# tpx (Thiol peroxidase) in Porphyromonas gingivalis [B2RHR2]

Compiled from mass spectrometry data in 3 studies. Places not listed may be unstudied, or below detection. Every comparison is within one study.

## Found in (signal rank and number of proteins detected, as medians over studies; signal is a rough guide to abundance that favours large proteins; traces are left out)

cultured cells	no. 67 of 1300 (2 studies, 66 to 68)

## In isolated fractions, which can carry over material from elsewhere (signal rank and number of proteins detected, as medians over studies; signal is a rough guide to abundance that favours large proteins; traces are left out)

cultured cells, outer membrane vesicles	no. 130 of 750 (1 study)

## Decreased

bamH deletion vs wild type, in Porphyromonas gingivalis whole cells grown in enriched tryptic soy broth: 2.1× (n=3)